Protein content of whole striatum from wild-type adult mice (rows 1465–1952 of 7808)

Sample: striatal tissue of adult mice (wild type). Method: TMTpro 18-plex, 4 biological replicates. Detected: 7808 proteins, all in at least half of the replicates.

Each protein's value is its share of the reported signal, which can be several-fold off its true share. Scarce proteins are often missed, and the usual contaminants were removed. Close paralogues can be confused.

Gene name	Share (ppm)
Lactb	81
Mink1	81
Grb2	81
Celf2	81
H2ax	80
Kbtbd11	80
Cdc37	80
Kif3c	80
Rps16	80
Pld3	80
Map4k4	80
Gss	80
Ube2d3	80
Gps1	80
Stk24	80
Cdh2	80
Hk3	80
Cul4a	80
Psmd8	79
Ppfia1	79
App	79
Timm44	79
Ppfia4	79
Tmod1	79
Hip1r	79
Ablim2	79
A630010A05Rik	79
Slc38a10	79
Rheb	79
Plxna1	79
Ap3m1	79
Kctd16	78
Ube2o	78
Rwdd1	78
Chd6	78
Glrx5	78
Vbp1	78
Mgst3	78
Ppfia2	78
Fkbp4	78
Rps9	78
Gsk3b	78
Isyna1	78
Braf	77
Rpl24	77
Tmx4	77
Cpm	77
Mark1	77
Dbnl	77
Rgs20	77
Btbd17	77
Ranbp1	77
Snap47	77
Mlc1	76
Gm5176	76
Atp6ap1	76
Raf1	76
Ccny	76
Dab2ip	76
Dynll1	76
Atpaf1	76
Nedd4	76
Lingo1	75
Vps26b	75
Ireb2	75
Snx2	75
Impact	75
Psmc4	75
Acaca	75
Auh	75
Acacb	75
Slc30a3	75
Grm5	75
Akt1	75
Gsto1	74
Prep	74
Tbcb	74
Q7M0F4	74
Phactr4	74
Mtcl3	74
Ppp2r5b	74
Gclc	73
Lpcat4	73
Alad	73
Chmp4b	73
Abr	73
Gabra2	73
Araf	73
Dip2b	73
Hapln2	73
Tpp1	72
G3bp2	72
Oxsr1	72
Nmt1	72
Kiaa0513	72
Crk	72
Plekhg1	72
Tpd52	72
Pip5k1a	72
Rufy2	72
Pccb	72
Ptpn11	72
Gpx4	71
Coro6	71
Dctn4	71
Mark3	71
Swap70	71
Necab2	71
Hibch	71
Rps10	71
Eif4e	71
Abhd6	71
Nif3l1	71
Tpd52l2	71
Sbf1	71
Agk	71
Mthfd1l	70
Kcnab1	70
Acat2	70
Aldh1l2	70
Pgp	70
Khdrbs1	70
Mtfp1	70
Ccar1	70
Cyb5r1	70
Phpt1	70
Gna12	70
Arl6ip1	70
Prpsap1	70
Atl3	70
Map2k4	70
Tmem11	69
Pdia4	69
Rnpep	69
Nsfl1c	69
Pkp4	69
Pdcd6	69
Sec31a	69
Dip2a	69
Acyp2	69
Ctsb	69
Slc25a23	69
Adap1	69
Plxna2	69
Zfp365	69
Abcb7	69
Lmnb1	69
Kif1b	69
Eif4g1	68
Rtcb	68
Aldh9a1	68
Psd3	68
Rapgef4	68
Gmpr	68
Fbl	68
Coro2a	68
Lgi3	68
Pip4k2c	68
Fyn	68
Ndufb9	68
Epn3	68
Strn	68
Mmut	67
Nutf2	67
Gprin1	67
Hnrnpab	67
Khdrbs2	67
Clic1	67
Rgs7bp	67
Clcn5	67
Prpsap2	67
Scn8a	67
Gabrb3	67
Rps7	67
C2cd2l	67
Rabggta	67
Acad9	67
Rpl38	67
Me1	67
Mars1	67
Clstn1	67
Nptx1	67
Ppp2r5a	67
Psmb4	67
Gm45713	66
Ndufb3	66
Plaa	66
Snap23	66
Padi2	66
Arl6ip5	66
Vps45	66
Txnl1	66
Wasl	66
Akr1b10	66
Ipo7	66
Hdgfl3	65
Exog	65
Rap1gap2	65
Lancl1	65
Rps3	65
Wipf3	65
Atl2	65
Srsf3	65
Atic	65
Syt7	65
Clip2	65
Ddx17	65
Eea1	65
Stat5b	65
Prmt1	65
Ddx3y	64
Tnpo1	64
Cmtm5	64
Hnrnpf	64
Znf365	64
Agfg2	64
Fundc2	64
Ptms	64
Yes1	64
Stat5a	64
Ide	64
Syt12	64
Epb41	64
Fdps	64
Nmral1	64
Kif21b	64
Gm20441	64
Snd1	64
Zc2hc1a	64
Tomm40	64
Sptbn5	64
Copa	64
Kars	64
Tmem30a	64
Tmsb4x	64
Slc30a10	63
Lcmt1	63
Tbc1d10b	63
Mtdh	63
Fkbp8	63
Eif3b	63
Hnrnpul2	63
Cpne1	63
Sh3bgrl2	63
Inpp4a	63
Map7d2	63
Pepd	63
Xpo1	63
H1-0	63
Adgrl3	63
Twf2	63
Etf1	63
Nedd4l	63
Epn2	63
Rock1	63
Rpl7a	63
Brk1	62
Kifap3	62
Cyld	62
Rps23	62
Khdrbs3	62
Stam	62
Setx	62
Ddost	62
Lypla1	62
Prune1	62
Grm1	62
Hmgcl	62
Tmed10	62
Pde4b	62
Rragd	62
Itsn1	62
Ssb	61
Stub1	61
Cul2	61
Hnrnpa0	61
Nexn	61
Gnpda1	61
Cnbp	61
Srsf6	61
Exoc7	61
Amot	61
Agpat4	61
Mat1a	61
Nit1	61
Myadm	61
Eppk1	61
Kgd4	61
Gm43738	61
Acadm	61
Rpl7	61
Plcl1	61
Pabpc2	61
Tardbp	61
Fahd2a	61
Mmp16	61
Ubxn6	61
Slc39a10	60
Pfdn2	60
Akr7a2	60
Bcap31	60
Cops5	60
Ptk2	60
Psmd5	60
Chordc1	60
Arsb	60
Vps53	60
Wapl	60
Lmnb2	60
Nudc	60
Exoc8	60
Scai	60
Plxnb1	60
Atp8a2	59
Ndufv3	59
Sdhc	59
Psmd1	59
Pnp	59
Sort1	59
Phactr2	59
Hnmt	59
Akt2	59
Faim2	59
Psmb6	59
Fbxo41	59
Rabgap1	59
Focad	59
Ephx2	59
Abcb8	59
Diaph2	59
Gmpr2	59
Rpl17	59
Cntn2	58
Afg3l1	58
Exoc2	58
Mtx1	58
Mier1	58
Slc44a2	58
Smpd3	58
Ube2d2	58
Gls2	58
Creld1	58
Slc25a51	58
Fubp1	58
S1pr1	58
Trio	58
Tomm20	58
Anxa4	58
Gabarap	58
Klc2	58
Ppt1	58
Timm9	58
Cyp46a1	57
Hibadh	57
Cep135	57
Sh3kbp1	57
Srgap3	57
Aplp2	57
Hsdl1	57
Upf1	57
Cand2	57
Cul5	57
Psmc1	57
Dnajb6	57
Stxbp5l	57
Snx27	57
Xpo7	57
Dnajc11	56
Gpx1	56
Praf2	56
Plpbp	56
Huwe1	56
Cst3	56
Rabep1	56
Psmd13	56
Twf1	56
Mtch1	56
Gnpda2	56
Jam3	56
Hint2	56
Gsr	56
Ccdc127	56
Psip1	56
Nt5dc3	56
Abhd12	56
Fkbp1a	56
Dtd1	56
Arcn1	56
Vwde	55
Lypla2	55
Gabbr2	55
Pcyt2	55
Sparcl1	55
Dhx9	55
Dlgap2	55
Mtnd4	55
Pdk3	55
Luc7l3	55
Coq9	55
Sri	55
Sms	55
Git1	55
Spef2	54
Gdpd1	54
Lrrc57	54
Bag6	54
Stim1	54
Vps26a	54
Rpl34	54
G3bp1	54
Csnk2b	54
Clu	54
Adam11	54
Mtx2	54
Pdpk1	54
Q8BQ93	54
Fry	54
Eif5	54
Pabpc5	54
Gabrb2	54
Acsl4	53
Aldh3a2	53
Myh13	53
Aco1	53
Tm9sf2	53
Fmnl3	53
Csnk1d	53
Eif4g2	53
Cbx3	53
Mtmr1	53
Snta1	53
Slc17a8	53
Rps26	53
Dync1i2	53
Gas7	53
Ssr1	53
1700037H04Rik	53
Pitpnc1	53
Brsk2	53
Pck2	53
Src	53
Nceh1	53
Afg2a	53
Adcyap1r1	52
Plcb4	52
Rps18	52
Akap12	52
Ryr2	52
Vps52	52
Rps2	52
Apoa1	52
Atad3a	52
Eif2s2	52
Snx6	52
Ddx3x	52
Usp9y	52
Ktn1	52
Ptgds	52
Wdfy3	52
D1Pas1	52
Trappc3	52
Crat	52
Rps29	51
Gm10653	51
Ube2k	51
Caprin1	51
Bcr	51
Pitpnm1	51
Rftn2	51
mKIAA0285	51
Gm49486	51
Slk	51
Hck	51
Psmd6	51
Rpl27	51
Anapc5	51
Vps13c	51
Rpl14	51
Ccdc50	51
Abhd16a	51
Dnajb4	51
Cttnbp2	51
Rabl2	51
Nt5c	51
Nln	51
Rps20	50
Hmgn2	50
Eif3m	50